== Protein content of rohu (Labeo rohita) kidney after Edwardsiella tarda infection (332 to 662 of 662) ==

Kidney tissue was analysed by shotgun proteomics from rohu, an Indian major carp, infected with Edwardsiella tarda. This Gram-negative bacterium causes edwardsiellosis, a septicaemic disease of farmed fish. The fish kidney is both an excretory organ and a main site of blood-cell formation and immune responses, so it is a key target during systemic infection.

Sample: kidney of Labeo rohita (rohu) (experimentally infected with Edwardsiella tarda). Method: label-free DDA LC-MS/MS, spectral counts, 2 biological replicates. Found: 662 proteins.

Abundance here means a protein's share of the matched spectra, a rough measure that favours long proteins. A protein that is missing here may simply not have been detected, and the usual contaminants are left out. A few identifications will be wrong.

rank,gene_name,protein,share (%),found_in
332,ROHU_024324,Small monomeric GTPase,0.077,2/2
333,ROHU_027852,RNA helicase,0.077,2/2
334,ROHU_025440,Amine oxidase,0.077,2/2
335,ROHU_029279,MABP domain-containing protein,0.077,2/2
336,ROHU_023235,Complex I-B16.6,0.077,2/2
337,ROHU_018253,Alpha-kinase 1,0.077,2/2
338,ROHU_024961,small monomeric GTPase,0.077,2/2
339,ROHU_012029,Ependymin-like protein,0.077,2/2
340,ROHU_015529,Elongation factor 1-beta,0.077,2/2
341,ROHU_019706,Annexin,0.074,2/2
342,ROHU_016796,40S ribosomal protein S9,0.074,2/2
343,ROHU_007481,Poly [ADP-ribose] polymerase,0.074,2/2
344,ROHU_007677,Hydroxyacid oxidase 1,0.074,2/2
345,ROHU_030517,Phosphoglycerate kinase,0.074,2/2
346,ROHU_016465,Annexin,0.074,2/2
347,ROHU_036792,Complex I-49kD,0.074,2/2
348,ROHU_011475,Non-selective voltage-gated ion channel VDAC2,0.074,2/2
349,ROHU_018865,60S ribosomal L26,0.072,2/2
350,ROHU_004156,Cathepsin L1-like protein,0.071,1/2
351,ROHU_006296,Cytochrome P450 2K1-like protein,0.071,1/2
352,ROHU_020325,Agrin,0.071,1/2
353,ROHU_015418,Myosin regulatory light chain skeletal muscle isoform,0.071,1/2
354,ROHU_024704,Ras GTPase-activating IQGAP1,0.071,1/2
355,ROHU_037346,Septin-7 isoform X1,0.068,2/2
356,ROHU_030646,Glycine N-acyltransferase-like protein,0.068,2/2
357,ROHU_023136,RNA helicase,0.068,2/2
358,ROHU_012251,Lectin-like protein,0.068,2/2
359,ROHU_016318,Eukaryotic translation initiation factor 2 subunit 1,0.068,2/2
360,ROHU_030743,ATP-binding cassette sub-family G member 4,0.068,2/2
361,ROHU_020556,Peptidylprolyl isomerase,0.068,2/2
362,ROHU_034367,40S ribosomal S10,0.068,2/2
363,ROHU_000633,40S ribosomal protein S28,0.068,2/2
364,ROHU_035569,non-specific serine/threonine protein kinase,0.068,2/2
365,ROHU_000696,60S ribosomal protein L30,0.068,2/2
366,ROHU_024689,Peptidyl-prolyl cis-trans isomerase,0.068,2/2
367,ROHU_021901,Zinc-binding A33-like protein,0.068,2/2
368,ROHU_016235,Actin-depolymerizing factor,0.068,2/2
369,ROHU_027529,Solute carrier family 12 member 1,0.068,2/2
370,ROHU_011732,6-phosphofructo-2-kinase,0.068,2/2
371,ROHU_019264,40S ribosomal protein S6,0.068,2/2
372,ROHU_035534,Butyrophilin 2 isoform X2,0.068,2/2
373,ROHU_015590,Gluconolactonase,0.068,2/2
374,ROHU_011334,Cytochrome c oxidase subunit 4,0.068,2/2
375,ROHU_010923,ADP-ribosylation factor 4,0.068,2/2
376,ROHU_013234,Actin-related protein 2/3 complex subunit 4,0.068,2/2
377,ROHU_021475,60S ribosomal protein L9,0.065,2/2
378,ROHU_023303,AP complex subunit beta,0.065,2/2
379,ROHU_035141,Dolichyl-diphosphooligosaccharide--protein glycosyltransferase subunit STT3B,0.065,2/2
380,ROHU_035298,Adenosylhomocysteinase,0.065,2/2
381,ROHU_007604,40S ribosomal protein S25,0.065,2/2
382,ROHU_013094,Lipocalin-like protein,0.065,2/2
383,ROHU_013702,Propanoyl-CoA:carbon dioxide ligase subunit alpha,0.065,2/2
384,ROHU_025185,Fatty acyl-hydrolase medium chain-like isoform X4,0.065,2/2
385,ROHU_021982,Sidoreflexin,0.065,2/2
386,ROHU_031858,High mobility group B2-like protein,0.065,2/2
387,ROHU_018478,Hyaluronidase,0.065,2/2
388,ROHU_014842,Carnitine O-palmitoyltransferase mitochondrial,0.065,2/2
389,ROHU_020758,Cytochrome b-c1 complex subunit 7,0.065,2/2
390,ROHU_009583,Lysosome membrane 2-like protein,0.062,1/2
391,ROHU_035124,Tenascin-like isoform X2,0.062,1/2
392,ROHU_011870,Dehydrogenase reductase SDR family member 13-like protein,0.062,1/2
393,ROHU_026239,Activating signal cointegrator 1 complex subunit 3,0.062,1/2
394,ROHU_017679,Thioredoxin domain-containing 5,0.062,1/2
395,ROHU_005320,Transgelin,0.06,2/2
396,ROHU_033385,Bridging integrator 2-like protein,0.06,2/2
397,ROHU_032826,Ribosomal protein L19,0.06,2/2
398,ROHU_028774,Desmoplakin-like protein,0.06,2/2
399,EIF3A,Eukaryotic translation initiation factor 3 subunit A,0.06,2/2
400,EIF3C,Eukaryotic translation initiation factor 3 subunit C,0.06,2/2
401,ROHU_016226,GPN-loop GTPase 3,0.06,2/2
402,ROHU_029365,Glutaredoxin-1,0.06,2/2
403,ROHU_020753,60S ribosomal protein L11,0.06,2/2
404,ROHU_033978,Solute carrier organic anion transporter family member 2A1-like protein,0.06,2/2
405,ROHU_020228,60S ribosomal protein L18a,0.06,2/2
406,ROHU_020117,Cytochrome heme mitochondrial-like protein,0.06,2/2
407,ROHU_016798,Cell division control protein 42 homolog,0.056,2/2
408,ROHU_008569,Mitochondrial 2-oxoglutarate malate carrier,0.056,2/2
409,ROHU_027421,60S ribosomal L24,0.056,2/2
410,ROHU_010885,Mitochondrial 2-oxodicarboxylate carrier isoform X1,0.056,2/2
411,ROHU_033953,Histone H1,0.056,2/2
412,ROHU_019822,Enoyl-mitochondrial,0.056,2/2
413,ROHU_006682,Glycerol-3-phosphate dehydrogenase,0.056,2/2
414,ROHU_029863,Basement membrane-specific heparan sulfate proteoglycan core-like protein,0.056,2/2
415,ROHU_026262,Histone H1,0.056,2/2
416,ROHU_023195,DNA-(apurinic or apyrimidinic site) endonuclease,0.056,2/2
417,ROHU_020959,Beta-hexosaminidase,0.056,2/2
418,ROHU_013560,Arachidonate 5-lipoxygenase-like protein,0.056,2/2
419,ROHU_030648,Ribosome-binding 1-like isoform X1,0.056,2/2
420,ROHU_025333,Lectin-like protein,0.056,2/2
421,ROHU_029803,Enoyl-delta isomerase mitochondrial-like isoform X1,0.056,2/2
422,ROHU_021115,Electron transfer flavoprotein subunit alpha,0.056,2/2
423,ROHU_003735,Nucleoside-diphosphate kinase,0.056,2/2
424,ROHU_012746,Polyadenylate-binding 1,0.056,2/2
425,ROHU_013433,40S ribosomal protein S27a,0.056,2/2
426,ROHU_000613,Propionyl-carboxylase beta mitochondrial,0.056,2/2
427,ROHU_004992,Endoplasmic reticulum resident 44,0.056,2/2
428,ROHU_015822,Myosin-11 isoform X2,0.056,2/2
429,ROHU_019596,UDP-glucuronosyltransferase 1-5-like protein,0.056,2/2
430,ROHU_018657,RNA helicase,0.056,2/2
431,ROHU_021450,Glyoxylate reductase hydroxypyruvate reductase-like protein,0.056,2/2
432,ROHU_004934,Cathepsin S-like protein,0.056,2/2
433,ROHU_031673,Ras-related Rab-2A,0.056,2/2
434,ROHU_025030,Tropomyosin alpha-1 chain isoform X2,0.056,2/2
435,ROHU_022128,"Ferrochelatase, mitochondrial",0.056,2/2
436,ROHU_006368,Alpha-2-macroglobulin-like protein,0.053,1/2
437,ROHU_010897,Daple-like isoform X2,0.053,1/2
438,ROHU_028176,Desmocollin-2-like isoform X1,0.053,1/2
439,ROHU_025485,40S ribosomal protein S2,0.053,1/2
440,ROHU_020718,Tubulointerstitial nephritis antigen-like protein,0.053,1/2
441,ROHU_025667,Eukaryotic peptide chain release factor subunit 1,0.053,1/2
442,SUCLG1,Succinate--CoA ligase,0.053,1/2
443,ROHU_030734,Sarcoplasmic endoplasmic reticulum calcium ATPase 1,0.053,1/2
444,ROHU_009206,Nucleosome assembly 1-like 4 isoform X1,0.051,2/2
445,ROHU_010207,Aflatoxin B1 aldehyde reductase member 4-like protein,0.051,2/2
446,ROHU_011174,Ras-related Rab-1A,0.051,2/2
447,ROHU_013726,E3 ubiquitin-ligase TRIM32,0.051,2/2
448,ROHU_014846,4-trimethylaminobutyraldehyde dehydrogenase,0.051,2/2
449,ROHU_029499,"KH domain-containing, RNA-binding, signal transduction-associated protein 1",0.051,2/2
450,ROHU_026913,60S ribosomal protein L31,0.051,2/2
451,ROHU_000631,Calponin,0.051,2/2
452,ROHU_007697,Enoyl-hydratase domain-containing mitochondrial,0.051,2/2
453,ROHU_020146,Proteasome subunit alpha type,0.051,2/2
454,ROHU_025598,Beta-2-microglobulin,0.051,2/2
455,ROHU_027363,Alkaline phosphatase,0.051,2/2
456,ROHU_024124,15-oxoprostaglandin 13-reductase,0.051,2/2
457,ROHU_008129,Transforming-like protein,0.051,2/2
458,ROHU_029519,Macrophage migration inhibitory factor,0.047,2/2
459,ROHU_014760,H(+)-transporting two-sector ATPase,0.047,2/2
460,ROHU_008200,ATP-dependent 6-phosphofructokinase,0.047,2/2
461,ROHU_008270,Adenosylhomocysteinase 2-like isoform X1,0.047,2/2
462,ROHU_010769,Nap-like protein,0.047,2/2
463,ROHU_022553,Tropomodulin-2-like protein,0.047,2/2
464,ROHU_024187,Small ribosomal subunit protein uS15,0.047,2/2
465,ROHU_005515,Complex III subunit 8,0.047,2/2
466,ROHU_013794,Transcobalamin-2-like protein,0.047,2/2
467,ROHU_023657,Histone H1-like protein,0.047,2/2
468,ROHU_020870,Phosphatidylinositol 4-kinase alpha-like isoform X2,0.047,2/2
469,ROHU_024361,Thrombospondin-4-B-like isoform X1,0.047,2/2
470,ROHU_028995,Guanine nucleotide-binding G(I) G(S) G(T) subunit beta-1,0.047,2/2
471,ROHU_004912,Ectonucleotide pyrophosphatase phosphodiesterase family member 1,0.047,2/2
472,ROHU_018658,60S ribosomal protein L8,0.047,2/2
473,ROHU_032351,Histone-like protein,0.047,2/2
474,ROHU_012542,Xaa-Pro dipeptidase,0.047,2/2
475,ROHU_005694,Rho GDP-dissociation inhibitor 2-like isoform X2,0.047,2/2
476,ROHU_036856,ATPase family AAA domain-containing 2-like isoform X2,0.047,2/2
477,ROHU_007908,HBS1-like protein,0.047,2/2
478,ROHU_018527,Copine-5-like isoform X2,0.047,2/2
479,ROHU_030645,Epoxide hydrolase,0.047,2/2
480,ROHU_025076,Fucolectin tachylectin-4 pentraxin-1 domain-containing protein,0.047,2/2
481,ROHU_012765,CD81 antigen,0.047,2/2
482,ROHU_007658,High mobility group B3-like protein,0.047,2/2
483,ROHU_026559,26S proteasome AAA-ATPase subunit RPT1,0.047,2/2
484,ROHU_015452,Mannose-binding C-like protein,0.047,2/2
485,ROHU_018533,60S ribosomal protein L10a,0.047,2/2
486,ROHU_032174,Uncharacterized protein,0.047,2/2
487,ROHU_019852,Coatomer subunit delta,0.047,2/2
488,ROHU_031139,Heterogeneous nuclear ribonucleo A1-like protein,0.047,2/2
489,ROHU_021682,Epidermal growth factor receptor substrate 15-like 1,0.047,2/2
490,ROHU_025300,Hydroxyacylglutathione mitochondrial isoform X1,0.047,2/2
491,ROHU_022331,Nuclear pore membrane glycoprotein 210,0.047,2/2
492,ROHU_011879,Pre-mRNA-processing-splicing factor 8,0.047,2/2
493,ROHU_002893,Membrane-associated progesterone receptor component 1-like protein,0.047,2/2
494,ROHU_006533,Sorcin,0.047,2/2
495,ROHU_027968,snRNP core protein D2,0.047,2/2
496,ROHU_020982,Nascent polypeptide-associated complex subunit muscle-specific form isoform X1,0.047,2/2
497,ROHU_006300,Cytochrome P450 2K1-like protein,0.047,2/2
498,ROHU_031059,Carboxylesterase notum2-like protein,0.044,1/2
499,ROHU_020433,Ankyrin-1-like isoform X2,0.044,1/2
500,ROHU_014475,Neuroblast differentiation-associated AHNAK isoform X1,0.044,1/2
501,ROHU_019571,Enoyl-CoA hydratase,0.044,1/2
502,ROHU_013507,Serine hydroxymethyltransferase,0.044,1/2
503,ROHU_028548,Coagulation factor XIII A chain-like protein,0.044,1/2
504,ROHU_028043,Choline dehydrogenase,0.044,1/2
505,ROHU_019266,RNA helicase,0.044,1/2
506,ROHU_012273,Rho GDP-dissociation inhibitor 1,0.044,1/2
507,ROHU_006511,Heterochromatin protein 1-binding protein 3,0.044,1/2
508,ROHU_036535,Zinc finger MIZ domain-containing 2 isoform X1,0.044,1/2
509,ROHU_032680,Aminopeptidase,0.044,1/2
510,ROHU_013100,Protein disulfide-isomerase,0.044,1/2
511,ROHU_023509,Ubiquitin-like modifier-activating enzyme 1,0.044,1/2
512,ROHU_014471,Neuroblast differentiation-associated AHNAK isoform X1,0.044,1/2
513,ROHU_026754,Cadherin-1,0.044,1/2
514,ROHU_015415,Amine oxidase,0.044,1/2
515,ROHU_013623,T-complex 1 subunit alpha,0.044,1/2
516,ROHU_007826,ES1 mitochondrial-like protein,0.039,2/2
517,ROHU_015110,Guanine nucleotide-binding subunit beta-2-like 1,0.039,2/2
518,ROHU_015180,60S ribosomal L22,0.039,2/2
519,ROHU_017463,Histone H2A,0.039,2/2
520,ROHU_037299,Kinectin-like isoform X2,0.039,2/2
521,ND1,NADH-ubiquinone oxidoreductase chain 1,0.039,2/2
522,ROHU_012007,Sorting nexin-12 isoform X2,0.039,2/2
523,ROHU_030988,protein-serine/threonine phosphatase,0.039,2/2
524,ROHU_013658,BTB POZ domain-containing KCTD12-like protein,0.039,2/2
525,ROHU_007449,V-type proton ATPase subunit brain isoform,0.039,2/2
526,ROHU_011726,Myosin light polypeptide 6-like isoform X2,0.039,2/2
527,ROHU_036019,tRNA selenocysteine 1-associated protein 1,0.039,2/2
528,ND5,NADH-ubiquinone oxidoreductase chain 5,0.039,2/2
529,ROHU_034659,40S ribosomal protein S12,0.039,2/2
530,ROHU_029838,Paired box Pax-3,0.039,2/2
531,ROHU_034320,"Isocitrate dehydrogenase [NAD] subunit, mitochondrial",0.039,2/2
532,ROHU_011996,Rho-related GTP-binding-like protein,0.039,2/2
533,ROHU_011611,von Willebrand factor A domain-containing 1-like protein,0.039,2/2
534,ROHU_010895,Spectrin beta erythrocytic-like protein,0.039,2/2
535,ROHU_036852,Cold-inducible RNA-binding B-like isoform X1,0.039,2/2
536,ROHU_004160,Threonyl-tRNA synthetase,0.039,2/2
537,ROHU_008800,Histone H2B-like protein,0.039,2/2
538,ROHU_007297,C3/C5 convertase,0.039,2/2
539,ROHU_007585,Vasodilator-stimulated phospho-like protein,0.039,2/2
540,ROHU_011341,Transaldolase,0.039,2/2
541,ROHU_026520,Peroxiredoxin-6-like protein,0.039,2/2
542,ROHU_029262,LIM and SH3 domain protein 1,0.039,2/2
543,ROHU_030666,Arginase,0.039,2/2
544,ROHU_023212,Complex I subunit B13,0.039,2/2
545,ROHU_022503,Reticulon,0.039,2/2
546,ROHU_008318,EF-hand domain-containing D1-like protein,0.039,2/2
547,ROHU_014470,DNA-directed RNA polymerase II subunit RPB7,0.039,2/2
548,ROHU_016213,Isocitrate dehydrogenase,0.039,2/2
549,ROHU_031364,"NADH dehydrogenase [ubiquinone] flavoprotein 1, mitochondrial",0.039,2/2
550,ROHU_020834,Cytosolic non-specific dipeptidase-like protein,0.039,2/2
551,ROHU_021017,Complex I-15 kDa,0.039,2/2
552,ROHU_010679,Chromosomal D1-like protein,0.039,2/2
553,ROHU_031754,CCT-epsilon,0.039,2/2
554,ROHU_011173,Myoglobin,0.039,2/2
555,ROHU_031047,ELAV 1 isoform X1,0.039,2/2
556,ROHU_023316,Ester hydrolase C11orf54-like protein,0.039,2/2
557,ROHU_022594,Plastin-3,0.039,2/2
558,ROHU_008325,40S ribosomal S5,0.039,2/2
559,ROHU_008402,"4-hydroxy-2-oxoglutarate aldolase, mitochondrial",0.039,2/2
560,ROHU_015368,"Delta(3,5)-Delta(2,4)-dienoyl-mitochondrial",0.039,2/2
561,ROHU_008113,"Succinate dehydrogenase [ubiquinone] iron-sulfur subunit, mitochondrial",0.039,2/2
562,ROHU_030031,Asparagine synthetase [glutamine-hydrolyzing],0.039,2/2
563,ROHU_006383,F-actin-capping protein subunit beta,0.039,2/2
564,ROHU_018643,Mitochondrial pyruvate carrier,0.039,2/2
565,ROHU_024773,GC-rich sequence DNA-binding factor 2-like protein,0.039,2/2
566,ROHU_034172,Macrophage mannose receptor 1-like protein,0.039,2/2
567,ROHU_034134,Retinol dehydrogenase 13-like protein,0.039,2/2
568,ROHU_027244,Superoxide dismutase,0.039,2/2
569,ROHU_035667,Non-selective voltage-gated ion channel VDAC1,0.035,1/2
570,ROHU_036982,Coatomer subunit gamma,0.035,1/2
571,ROHU_013092,Eukaryotic translation initiation factor 2 subunit 3,0.035,1/2
572,ROHU_015268,D-aspartate oxidase,0.035,1/2
573,ROHU_019788,Glutamate dehydrogenase,0.035,1/2
574,ROHU_019826,Erlin-1,0.035,1/2
575,ROHU_020500,Neural cell adhesion molecule 1-like isoform X7,0.035,1/2
576,ROHU_022190,Gamma-glutamyltransferase 5-like protein,0.035,1/2
577,ROHU_029522,Sidoreflexin,0.035,1/2
578,ROHU_036626,Integrin beta,0.035,1/2
579,ROHU_002133,Parathion hydrolase-related protein,0.035,1/2
580,ROHU_024192,Coatomer subunit beta,0.035,1/2
581,ROHU_003979,Plectin-like isoform X4,0.035,1/2
582,POR,NADPH--cytochrome P450 reductase,0.035,1/2
583,ROHU_024770,Cathepsin B,0.035,1/2
584,ROHU_013449,Coatomer subunit beta,0.035,1/2
585,ROHU_016228,Calcium-transporting ATPase,0.035,1/2
586,AK1,Adenylate kinase isoenzyme 1,0.035,1/2
587,ROHU_032955,Epoxide hydrolase 1,0.035,1/2
588,ROHU_010896,Spectrin beta erythrocytic-like protein,0.035,1/2
589,ROHU_020065,Uncharacterized protein,0.035,1/2
590,ROHU_014870,N-acetylneuraminate lyase,0.035,1/2
591,ROHU_029902,Structural maintenance of chromosomes protein,0.035,1/2
592,ROHU_013232,Myosin-7-like protein,0.035,1/2
593,ROHU_031371,Tudor domain-containing 1-like protein,0.035,1/2
594,ROHU_005286,Fructose-bisphosphatase,0.035,1/2
595,ROHU_030701,Carnitine O-acetyltransferase-like protein,0.035,1/2
596,ROHU_015765,Serine/threonine-protein phosphatase,0.035,1/2
597,ROHU_030084,Epididymal secretory protein E1,0.035,1/2
598,ROHU_004109,Ras GTPase-activating IQGAP1,0.035,1/2
599,ROHU_025916,PEST proteolytic signal-containing nuclear protein,0.035,1/2
600,ROHU_012348,Structural maintenance of chromosomes protein 3,0.035,1/2
601,ROHU_023041,Arp2/3 complex 34 kDa subunit,0.035,1/2
602,ROHU_020876,protein-tyrosine-phosphatase,0.035,1/2
603,ROHU_035254,KH domain-RNA-signal transduction-associated 1-like protein,0.035,1/2
604,ROHU_005573,Fermitin family-like protein,0.035,1/2
605,ROHU_033750,T-complex 1 subunit zeta,0.035,1/2
606,ROHU_013088,Bactericidal permeability-increasing protein,0.035,1/2
607,ROHU_012998,Stabilin-1-like protein,0.026,1/2
608,ROHU_023810,Putative D-lactate mitochondrial,0.026,1/2
609,ROHU_011681,Cystathionine gamma-lyase,0.026,1/2
610,ROHU_001133,Agrin-like isoform X1,0.026,1/2
611,ROHU_017638,Phosphoserine aminotransferase,0.026,1/2
612,ROHU_016667,Ferritin,0.026,1/2
613,ROHU_013518,Actin-related 2 3 complex subunit 1A,0.026,1/2
614,ROHU_004932,Cathepsin S-like protein,0.026,1/2
615,ROHU_012978,Syntaxin-binding 2-like protein,0.026,1/2
616,ROHU_030563,Aspartate aminotransferase,0.026,1/2
617,ROHU_028456,3-ketoacyl-peroxisomal,0.026,1/2
618,ROHU_029510,Electron transfer flavoprotein-ubiquinone oxidoreductase,0.026,1/2
619,ROHU_017885,Complex I-B17,0.026,1/2
620,ROHU_025328,Complex I-23kD,0.026,1/2
621,ROHU_031115,Mitochondrial,0.026,1/2
622,ROHU_021479,Sister chromatid cohesion PDS5-like protein,0.026,1/2
623,ROHU_017222,RNA helicase,0.026,1/2
624,ROHU_022132,Alpha-adducin isoform X1,0.026,1/2
625,ROHU_022898,Extracellular matrix FRAS1-like protein,0.026,1/2
626,ROHU_037379,60S ribosomal protein L38,0.026,1/2
627,ROHU_000669,Uncharacterized protein,0.026,1/2
628,ROHU_020351,Proliferation-associated 2G4,0.026,1/2
629,ROHU_014217,Pyruvate mitochondrial-like protein,0.026,1/2
630,ROHU_035718,Integrin beta,0.026,1/2
631,ROHU_009293,Aldehyde dehydrogenase family 9 member A1-B-like protein,0.026,1/2
632,ROHU_028872,Ribonucloprotein,0.026,1/2
633,ROHU_013605,UDP-glucuronosyltransferase 1-5-like protein,0.026,1/2
634,ROHU_020840,Guanine nucleotide-binding protein subunit gamma,0.026,1/2
635,ROHU_024959,Glutathione peroxidase,0.026,1/2
636,ROHU_030740,RuvB-like helicase,0.026,1/2
637,ROHU_036325,Arf-GAP with Rho-GAP ANK repeat and PH domain-containing 1-like protein,0.026,1/2
638,ROHU_026049,Serine/threonine-protein kinase ULK3,0.026,1/2
639,ROHU_007891,Atriopeptidase,0.026,1/2
640,ROHU_012124,59 kDa serine/threonine-protein kinase,0.026,1/2
641,ROHU_021169,ATP-binding cassette sub-family D member 3-like protein,0.026,1/2
642,ROHU_034769,Basal cell adhesion molecule-like isoform X2,0.026,1/2
643,ROHU_011881,Unconventional myosin-Ic-like isoform X1,0.026,1/2
644,ROHU_005015,Erythrocyte membrane band,0.026,1/2
645,ROHU_028796,Sodium/potassium-transporting ATPase subunit alpha,0.026,1/2
646,ROHU_015971,Deoxyribonuclease,0.026,1/2
647,IMPDH,Inosine-5'-monophosphate dehydrogenase,0.026,1/2
648,ROHU_011086,Golgin subfamily A member 4-like isoform X4,0.026,1/2
649,ROHU_019682,Ras suppressor 1 isoform X2,0.026,1/2
650,ROHU_022180,Cytochrome c oxidase polypeptide Vb,0.026,1/2
651,ROHU_033152,UDP-glucuronosyltransferase 2B31-like isoform X2,0.026,1/2
652,ROHU_030138,Guanine nucleotide-binding subunit alpha-13,0.026,1/2
653,ROHU_019221,Sorting nexin-2,0.026,1/2
654,ROHU_015132,SLAM family member 7-like isoform X1,0.026,1/2
655,ROHU_019831,AP-3 complex subunit mu-1,0.026,1/2
656,ROHU_022121,Vitelline membrane outer layer 1-like protein,0.026,1/2
657,ROHU_027847,Peroxisomal acyl-coenzyme A oxidase 1 isoform X1,0.026,1/2
658,ROHU_013238,RuvB-like helicase,0.026,1/2
659,ROHU_030948,calcium/calmodulin-dependent protein kinase,0.026,1/2
660,ROHU_018883,Heterogeneous nuclear ribonucleo A B-like protein,0.026,1/2
661,ROHU_026173,Complex I-B18,0.026,1/2
662,ROHU_030855,Toll-like receptor 13,0.026,1/2